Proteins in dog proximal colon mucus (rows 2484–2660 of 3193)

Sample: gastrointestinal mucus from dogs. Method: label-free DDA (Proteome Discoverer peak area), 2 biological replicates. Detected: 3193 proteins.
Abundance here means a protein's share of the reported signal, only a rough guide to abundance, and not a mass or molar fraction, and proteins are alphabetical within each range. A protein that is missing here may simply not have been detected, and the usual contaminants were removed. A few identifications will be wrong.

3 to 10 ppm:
{"symbol": "A0A5F4C393", "accession": "A0A5F4C393", "description": "Uncharacterized protein"}
{"symbol": "A0A5F4DGQ0", "accession": "A0A5F4DGQ0", "description": "ApaG domain-containing protein"}
{"symbol": "A1CF", "accession": "E2QWK5", "description": "APOBEC1 complementation factor"}
{"symbol": "ACAP2", "accession": "F1PAC1", "description": "ArfGAP with coiled-coil, ankyrin repeat and PH domains 2"}
{"symbol": "ACSF3", "accession": "A0A5F4C6I6", "description": "Acyl-CoA synthetase family member 3"}
{"symbol": "AGL", "accession": "A0A5F4C1E4", "description": "Glycogen debranching enzyme"}
{"symbol": "AIMP2", "accession": "E2QVF9", "description": "Uncharacterized protein"}
{"symbol": "ALG11", "accession": "E2RR35", "description": "GDP-Man:Man(3)GlcNAc(2)-PP-Dol alpha-1,2-mannosyltransferase"}
{"symbol": "ANKFY1", "accession": "F1PN76", "description": "Ankyrin repeat and FYVE domain containing 1"}
{"symbol": "ANKMY2", "accession": "E2QXS6", "description": "Ankyrin repeat and MYND domain containing 2"}
{"symbol": "APOB", "accession": "F1P8Z5", "description": "Apolipoprotein B"}
{"symbol": "AQR", "accession": "A0A5F4CGS6", "description": "RNA helicase aquarius"}
{"symbol": "ARFGEF1", "accession": "A0A5F4C438", "description": "ADP ribosylation factor guanine nucleotide exchange factor 1"}
{"symbol": "ATL3", "accession": "F1PU09", "description": "Atlastin GTPase 3"}
{"symbol": "ATP9A", "accession": "F1PGM6", "description": "Phospholipid-transporting ATPase"}
{"symbol": "AZGP1", "accession": "F1PDJ7", "description": "Ig-like domain-containing protein"}
{"symbol": "B4GALT4", "accession": "F1PX99", "description": "Beta-1,4-galactosyltransferase 4"}
{"symbol": "BAIAP2L2", "accession": "E2RPF5", "description": "BAI1 associated protein 2 like 2"}
{"symbol": "BAP1", "accession": "E2RGF2", "description": "BRCA1 associated protein 1"}
{"symbol": "BCAR1", "accession": "A0A5F4CAP1", "description": "BCAR1 scaffold protein, Cas family member"}
{"symbol": "BCL2L1", "accession": "Q76LT7", "description": "BCL2 like 1"}
{"symbol": "BCS1L", "accession": "E2RE50", "description": "BCS1 homolog, ubiquinol-cytochrome c reductase complex chaperone"}
{"symbol": "BTF3", "accession": "F1PIS7", "description": "Transcription factor BTF3"}
{"symbol": "CARD19", "accession": "F1PMA9", "description": "Caspase recruitment domain family member 19"}
{"symbol": "CARMIL1", "accession": "A0A5F4CNA6", "description": "Capping protein regulator and myosin 1 linker 1"}
{"symbol": "CCDC22", "accession": "E2R8W3", "description": "Coiled-coil domain containing 22"}
{"symbol": "CCNY", "accession": "A0A5F4BWB5", "description": "Cyclin Y"}
{"symbol": "CELF1", "accession": "A0A5F4CR24", "description": "CUGBP Elav-like family member 1"}
{"symbol": "CERS2", "accession": "E2RQ68", "description": "Ceramide synthase 2"}
{"symbol": "CHID1", "accession": "A0A5F4BSN6", "description": "Chitinase domain containing 1"}
{"symbol": "CHST4", "accession": "F1PIE6", "description": "Sulfotransferase"}
{"symbol": "CLRN3", "accession": "E2REH1", "description": "Clarin 3"}
{"symbol": "COG2", "accession": "F1P8W5", "description": "Component of oligomeric golgi complex 2"}
{"symbol": "COLGALT1", "accession": "A0A5F4DIW9", "description": "Collagen beta(1-O)galactosyltransferase 1"}
{"symbol": "COPS5", "accession": "E2QWE0", "description": "COP9 signalosome subunit 5"}
{"symbol": "CORO1C", "accession": "F1Q1F6", "description": "Coronin"}
{"symbol": "CTPS2", "accession": "E2RD29", "description": "CTP synthase"}
{"symbol": "CYP4F22", "accession": "E2R7U3", "description": "Cytochrome P450 family 4 subfamily F member 22"}
{"symbol": "DCPS", "accession": "A0A5F4BPR8", "description": "Decapping enzyme, scavenger"}
{"symbol": "DDX60", "accession": "A0A5F4CW96", "description": "DExD/H-box helicase 60"}
{"symbol": "DENND4C", "accession": "E2RP06", "description": "DENN domain containing 4C"}
{"symbol": "DHRS7B", "accession": "F1PLI4", "description": "Dehydrogenase/reductase 7B"}
{"symbol": "DHX32", "accession": "F1PER1", "description": "DEAH-box helicase 32 (putative)"}
{"symbol": "DOCK6", "accession": "A0A5F4C331", "description": "Dedicator of cytokinesis 6"}
{"symbol": "ECHDC3", "accession": "F1PAH9", "description": "Enoyl-CoA hydratase domain containing 3"}
{"symbol": "EIF2B4", "accession": "F1PAD0", "description": "Eukaryotic translation initiation factor 2B subunit delta"}
{"symbol": "EIF3H", "accession": "F6V5U1", "description": "Eukaryotic translation initiation factor 3 subunit H"}
{"symbol": "EMC3", "accession": "E2RMQ3", "description": "ER membrane protein complex subunit 3"}
{"symbol": "ENPP7", "accession": "E2RFT5", "description": "Ectonucleotide pyrophosphatase/phosphodiesterase 7"}
{"symbol": "EPS15", "accession": "F1PAM9", "description": "Epidermal growth factor receptor pathway substrate 15"}
{"symbol": "EXOC3", "accession": "F1PX56", "description": "Exocyst complex component 3"}
{"symbol": "FAM98B", "accession": "E2QS21", "description": "Family with sequence similarity 98 member B"}
{"symbol": "FARSA", "accession": "A0A5F4DKX0", "description": "Phenylalanyl-tRNA synthetase subunit alpha"}
{"symbol": "FGD4", "accession": "A0A5F4CIA8", "description": "FYVE, RhoGEF and PH domain containing 4"}
{"symbol": "FLAD1", "accession": "F1PSQ8", "description": "FAD synthase"}
{"symbol": "G3BP2", "accession": "A0A5F4C0J4", "description": "G3BP stress granule assembly factor 2"}
{"symbol": "GGA1", "accession": "A0A5F4DGN6", "description": "Golgi associated, gamma adaptin ear containing, ARF binding protein 1"}
{"symbol": "GGA3", "accession": "E2RGI6", "description": "Golgi associated, gamma adaptin ear containing, ARF binding protein 3"}
{"symbol": "GJB1", "accession": "E2QYR1", "description": "Gap junction protein"}
{"symbol": "GOLGA2", "accession": "A0A5F4C0Z8", "description": "Uncharacterized protein"}
{"symbol": "GOLGA3", "accession": "A0A5F4BNU2", "description": "Golgin A3"}
{"symbol": "GOLIM4", "accession": "A0A5F4D9F0", "description": "Golgi integral membrane protein 4"}
{"symbol": "GPCPD1", "accession": "A0A5F4DIL4", "description": "Glycerophosphocholine phosphodiesterase 1"}
{"symbol": "GPR89A", "accession": "E2R506", "description": "Uncharacterized protein"}
{"symbol": "GPRC5A", "accession": "F1PHN5", "description": "G protein-coupled receptor class C group 5 member A"}
{"symbol": "GSK3A", "accession": "A0A5F4CTJ0", "description": "Protein kinase domain-containing protein"}
{"symbol": "GSK3B", "accession": "E2R4Y4", "description": "Glycogen synthase kinase 3 beta"}
{"symbol": "HDDC3", "accession": "E2QTM0", "description": "HD domain containing 3"}
{"symbol": "HERC4", "accession": "E2RFV1", "description": "HECT and RLD domain containing E3 ubiquitin protein ligase 4"}
{"symbol": "HMGCS1", "accession": "E2QX73", "description": "3-hydroxy-3-methylglutaryl coenzyme A synthase"}
{"symbol": "HNF4A", "accession": "A0A5F4BPG2", "description": "Hepatocyte nuclear factor 4 alpha"}
{"symbol": "HSPA4L", "accession": "E2RRM6", "description": "Heat shock protein family A (Hsp70) member 4 like"}
{"symbol": "HUWE1", "accession": "A0A5F4C0N2", "description": "HECT, UBA and WWE domain containing E3 ubiquitin protein ligase 1"}
{"symbol": "IFIT1", "accession": "F1PGB4", "description": "Interferon induced protein with tetratricopeptide repeats 1"}
{"symbol": "J9P2P0", "accession": "J9P2P0", "description": "Rieske domain-containing protein"}
{"symbol": "KCTD12", "accession": "E2RJY0", "description": "Potassium channel tetramerization domain containing 12"}
{"symbol": "L2HGDH", "accession": "E2RRS4", "description": "L-2-hydroxyglutarate dehydrogenase"}
{"symbol": "LAMB3", "accession": "F1PFM5", "description": "Laminin subunit beta 3"}
{"symbol": "LANCL1", "accession": "E2RQR4", "description": "LanC like 1"}
{"symbol": "LARP4", "accession": "A0A5F4BV71", "description": "La ribonucleoprotein domain family member 4"}
{"symbol": "LARS2", "accession": "A0A5F4DH04", "description": "Leucyl-tRNA synthetase 2, mitochondrial"}
{"symbol": "LNPK", "accession": "A0A5F4D2Y9", "description": "Lunapark, ER junction formation factor"}
{"symbol": "LOC100856005", "accession": "H9GW85", "description": "DH domain-containing protein"}
{"symbol": "LOC481674", "accession": "E2QYS2", "description": "Lipocln_cytosolic_FA-bd_dom domain-containing protein"}
{"symbol": "LRRC40", "accession": "F1P6U7", "description": "Leucine rich repeat containing 40"}
{"symbol": "MARS1", "accession": "F6XD28", "description": "Methionyl-tRNA synthetase"}
{"symbol": "MBNL3", "accession": "F6UTV5", "description": "Muscleblind like splicing regulator 3"}
{"symbol": "MESD", "accession": "A0A5F4CVG3", "description": "Mesoderm development LRP chaperone"}
{"symbol": "MFAP4", "accession": "J9NYC0", "description": "Microfibril associated protein 4"}
{"symbol": "MRPL16", "accession": "J9NVJ0", "description": "Ribosomal_L16 domain-containing protein"}
{"symbol": "MRPL38", "accession": "E2REH6", "description": "Mitochondrial ribosomal protein L38"}
{"symbol": "MRPL44", "accession": "E2QZS5", "description": "Mitochondrial ribosomal protein L44"}
{"symbol": "MRPS18B", "accession": "E2R2K6", "description": "Mitochondrial ribosomal protein S18B"}
{"symbol": "NAA16", "accession": "A0A5F4BQ54", "description": "N(alpha)-acetyltransferase 16, NatA auxiliary subunit"}
{"symbol": "NECAP1", "accession": "J9P0J8", "description": "NECAP endocytosis associated 1"}
{"symbol": "NRBP1", "accession": "E2REI7", "description": "Nuclear receptor binding protein 1"}
{"symbol": "NUP155", "accession": "A0A5F4CLP7", "description": "Nucleoporin 155"}
{"symbol": "NUP58", "accession": "A0A5F4C7X6", "description": "Nucleoporin 58"}
{"symbol": "ODR4", "accession": "E2QSA1", "description": "Odr-4 GPCR localization factor homolog"}
{"symbol": "OGT", "accession": "A0A5F4BRZ4", "description": "O-linked N-acetylglucosamine (GlcNAc) transferase"}
{"symbol": "PARP4", "accession": "E2QWJ0", "description": ""}
{"symbol": "PC", "accession": "F1P6G9", "description": "Pyruvate carboxylase"}
{"symbol": "PDE2A", "accession": "F6Y625", "description": "Phosphodiesterase"}
{"symbol": "PFKFB4", "accession": "E2RND7", "description": "6-phosphofructo-2-kinase/fructose-2,6-biphosphatase 4"}
{"symbol": "PIGU", "accession": "A0A5F4DCI9", "description": "Phosphatidylinositol glycan anchor biosynthesis class U"}
{"symbol": "PIP4K2C", "accession": "F1PA10", "description": "Phosphatidylinositol-5-phosphate 4-kinase type 2 gamma"}
{"symbol": "PLB1", "accession": "F1P8K4", "description": "Phospholipase B1"}
{"symbol": "PLXNB1", "accession": "A0A5F4CI70", "description": "Plexin B1"}
{"symbol": "PPME1", "accession": "E2RKQ0", "description": "Protein phosphatase methylesterase 1"}
{"symbol": "PPP1R42", "accession": "F6Y158", "description": "Protein phosphatase 1 regulatory subunit 42"}
{"symbol": "PRKAB1", "accession": "E2RH75", "description": "Protein kinase AMP-activated non-catalytic subunit beta 1"}
{"symbol": "PRKCI", "accession": "A0A5F4C0Z0", "description": "Protein kinase C"}
{"symbol": "PRPF6", "accession": "E2RPW8", "description": "Pre-mRNA processing factor 6"}
{"symbol": "PRPSAP2", "accession": "A0A5F4D1R3", "description": "Phosphoribosyl pyrophosphate synthetase associated protein 2"}
{"symbol": "PSIP1", "accession": "A0A5F4D6W0", "description": "PC4 and SFRS1 interacting protein 1"}
{"symbol": "PSME3", "accession": "A0A5F4CF55", "description": "Proteasome activator subunit 3"}
{"symbol": "PTK2B", "accession": "E2QTG4", "description": "Protein tyrosine kinase 2 beta"}
{"symbol": "PTPN11", "accession": "A0A5F4D5V8", "description": "Protein tyrosine phosphatase non-receptor type 11"}
{"symbol": "PTPRC", "accession": "A0A5F4D2P3", "description": "Protein tyrosine phosphatase receptor type C"}
{"symbol": "RAB3GAP2", "accession": "A0A5F4CI07", "description": "RAB3 GTPase activating non-catalytic protein subunit 2"}
{"symbol": "RAP2C", "accession": "F1PPL6", "description": "RAP2C, member of RAS oncogene family"}
{"symbol": "RCOR1", "accession": "F1PEI0", "description": "REST corepressor 1"}
{"symbol": "RCOR3", "accession": "E2RRB8", "description": "REST corepressor 3"}
{"symbol": "RETREG3", "accession": "J9NV91", "description": "Reticulophagy regulator family member 3"}
{"symbol": "RPA1", "accession": "E2R436", "description": "Replication protein A subunit"}
{"symbol": "RPE", "accession": "A0A5F4D1J5", "description": "Ribulose-phosphate 3-epimerase"}
{"symbol": "RPL28", "accession": "E2R0A6", "description": "Ribosomal protein L28"}
{"symbol": "RPL30", "accession": "J9NU88", "description": "Ribosomal_L7Ae domain-containing protein"}
{"symbol": "RPS15", "accession": "F1Q1T5", "description": "Ribosomal protein S15"}
{"symbol": "S100A5", "accession": "A0A5S6D4C5", "description": "EF-hand domain-containing protein"}
{"symbol": "SAFB", "accession": "E2QYH6", "description": "Scaffold attachment factor B"}
{"symbol": "SCARB2", "accession": "F1PGJ5", "description": "Scavenger receptor class B member 2"}
{"symbol": "SCFD2", "accession": "A0A5F4CU45", "description": "Sec1 family domain containing 2"}
{"symbol": "SCG2", "accession": "E2RQX8", "description": "Secretogranin II"}
{"symbol": "SKIV2L", "accession": "E2RSD6", "description": "Ski2 like RNA helicase"}
{"symbol": "SLC25A18", "accession": "F1Q248", "description": "Solute carrier family 25 member 18"}
{"symbol": "SLC28A3", "accession": "A0A5F4C1L4", "description": "Sodium/nucleoside cotransporter"}
{"symbol": "SLC46A1", "accession": "A0A5F4CHC9", "description": "Solute carrier family 46 member 1"}
{"symbol": "SNRPG", "accession": "J9P061", "description": "Small nuclear ribonucleoprotein G"}
{"symbol": "SNX7", "accession": "A0A5F4DA53", "description": "Sorting nexin 7"}
{"symbol": "SPTB", "accession": "F1Q253", "description": "Spectrin beta chain"}
{"symbol": "STAT5A", "accession": "A0A5F4D4L1", "description": "Signal transducer and activator of transcription"}
{"symbol": "STAT5B", "accession": "F1PNW8", "description": "Signal transducer and activator of transcription"}
{"symbol": "STAU1", "accession": "F1Q1C5", "description": "Staufen double-stranded RNA binding protein 1"}
{"symbol": "STMN1", "accession": "J9NVP2", "description": "Stathmin"}
{"symbol": "STX3", "accession": "A0A5F4D2S3", "description": "Syntaxin 3"}
{"symbol": "SUPT16H", "accession": "E2REU7", "description": "SPT16 homolog, facilitates chromatin remodeling subunit"}
{"symbol": "SUPV3L1", "accession": "F1PNI9", "description": "Suv3 like RNA helicase"}
{"symbol": "SURF1", "accession": "F1PFN9", "description": "SURF1-like protein"}
{"symbol": "SYNE2", "accession": "A0A5F4CWZ4", "description": "Spectrin repeat containing nuclear envelope protein 2"}
{"symbol": "TAMM41", "accession": "J9JH90", "description": "Phosphatidate cytidylyltransferase, mitochondrial"}
{"symbol": "TATDN1", "accession": "E2RRK7", "description": "TatD DNase domain containing 1"}
{"symbol": "TBC1D23", "accession": "A0A5F4CMQ8", "description": "TBC1 domain family member 23"}
{"symbol": "TCAF2", "accession": "F1PEB3", "description": "Peptidase M60 domain-containing protein"}
{"symbol": "THOC5", "accession": "A0A5F4C7D9", "description": "THO complex 5"}
{"symbol": "TIA1", "accession": "A0A5F4C867", "description": "TIA1 cytotoxic granule associated RNA binding protein"}
{"symbol": "TIAL1", "accession": "E2RA41", "description": "TIA1 cytotoxic granule associated RNA binding protein like 1"}
{"symbol": "TMCC3", "accession": "F1PX00", "description": "Transmembrane and coiled-coil domain family 3"}
{"symbol": "TMEM65", "accession": "E2RHW4", "description": "Transmembrane protein 65"}
{"symbol": "TNPO2", "accession": "A0A5F4CEZ8", "description": "Transportin 2"}
{"symbol": "TNS3", "accession": "A0A5F4CBR1", "description": "Tensin 3"}
{"symbol": "TOM1L2", "accession": "E2RE93", "description": "Target of myb1 like 2 membrane trafficking protein"}
{"symbol": "TRAPPC10", "accession": "F1PS37", "description": "Uncharacterized protein"}
{"symbol": "TRAPPC6A", "accession": "J9P7K2", "description": "Trafficking protein particle complex 6A"}
{"symbol": "TTC37", "accession": "F1Q2K9", "description": "Tetratricopeptide repeat domain 37"}
{"symbol": "TTC7A", "accession": "A0A5F4CF76", "description": "Tetratricopeptide repeat domain 7A"}
{"symbol": "TXNDC12", "accession": "J9P1H9", "description": "Thioredoxin domain containing 12"}
{"symbol": "TXNRD2", "accession": "A0A5F4D0V4", "description": "Thioredoxin reductase 2"}
{"symbol": "UCHL1", "accession": "F6XVD7", "description": "Ubiquitin carboxyl-terminal hydrolase"}
{"symbol": "USP9X", "accession": "J9NUN1", "description": "UCH domain-containing protein"}
{"symbol": "VAC14", "accession": "E2RB06", "description": "VAC14 component of PIKFYVE complex"}
{"symbol": "VMP1", "accession": "A0A5F4CIB8", "description": "Vacuole membrane protein 1"}
{"symbol": "WASHC5", "accession": "A0A5F4CE77", "description": "WASH complex subunit 5"}
{"symbol": "WDR5", "accession": "A0A5F4D2D6", "description": "WD repeat domain 5"}
{"symbol": "YME1L1", "accession": "A0A5F4CTC9", "description": "YME1 like 1 ATPase"}
{"symbol": "ZDBF2", "accession": "J9P7B0", "description": "Zinc finger DBF-type containing 2"}
{"symbol": "ZZEF1", "accession": "A0A5F4D9Y5", "description": "Zinc finger ZZ-type and EF-hand domain containing 1"}